## Copper chelation with BCS versus vehicle in human SEM leukemia cells: polar metabolites

Human SEM B-cell leukemia cells were cultured with the copper chelator bathocuproinedisulfonic acid (BCS) or with vehicle. Copper depletion impairs cytochrome c oxidase (complex IV) of the mitochondrial respiratory chain. Dihydroorotate dehydrogenase is a step in de novo pyrimidine synthesis that passes its electrons to that chain. Polar metabolites were profiled by HILIC LC-MS.

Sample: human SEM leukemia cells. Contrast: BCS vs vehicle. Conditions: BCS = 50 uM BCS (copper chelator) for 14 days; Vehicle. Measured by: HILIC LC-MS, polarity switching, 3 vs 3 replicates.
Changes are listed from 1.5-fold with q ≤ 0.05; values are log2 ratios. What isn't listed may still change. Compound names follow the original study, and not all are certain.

Of 78 compounds compared, 13 were higher and 8 lower in “BCS” than in “Vehicle”.

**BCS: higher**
molecule	log2_ratio	consistent_replicates
Dihydroorotic acid	+5.1	3/3
Carbamoylaspartic acid	+4.4	3/3
IMP	+2.8	3/3
Glycerol 3-phosphate	+2.4	3/3
UMP	+2.2	3/3
Dihydroxyacetone phosphate	+1.7	3/3
Sedoheptulose 7-phosphate	+1.7	3/3
AMP	+1.2	3/3
NADH	+1.2	3/3
GMP	+1.0	3/3
GDP	+0.8	3/3
3-Phosphoglyceric acid	+0.7	3/3
Hypotaurine	+0.7	3/3

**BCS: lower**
name	log2_ratio	consistent_replicates
Succinyl-CoA	-2.0	3/3
Aspartic acid	-1.2	3/3
Cystathionine	-1.1	3/3
UDP-glucuronic acid	-0.9	3/3
UTP	-0.9	3/3
CTP	-0.8	3/3
Citric acid	-0.7	3/3
5'-Methylthioadenosine	-0.6	3/3

The strongest increases are in dihydroorotic acid and carbamoylaspartic acid, the intermediates just upstream of dihydroorotate dehydrogenase. This points to a block at that step. Higher glycerol 3-phosphate, dihydroxyacetone phosphate and NADH, together with lower aspartic acid and succinyl-CoA, fit impaired mitochondrial electron transport, and UTP and CTP fall.